# Small molecules identified in custard by untargeted LC-MS/MS

Custard, a cooked dessert of milk and egg, was extracted with ethanol and profiled by reverse-phase liquid chromatography with positive-mode tandem mass spectrometry. Compounds were named by matching fragment spectra to reference libraries, so the list is limited to well-characterised molecules that ionise readily.

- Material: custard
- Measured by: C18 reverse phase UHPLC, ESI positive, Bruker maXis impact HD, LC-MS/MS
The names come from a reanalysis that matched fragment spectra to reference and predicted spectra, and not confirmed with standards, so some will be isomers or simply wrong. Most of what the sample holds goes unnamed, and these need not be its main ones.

- Glycerophosphocholine
- Phenylalanine
- Riboflavin
- Tryptophan
- Tyrosine

Aromatic amino acids, glycerophosphocholine and riboflavin are all expected in dairy and egg ingredients. Riboflavin is abundant in both milk and egg.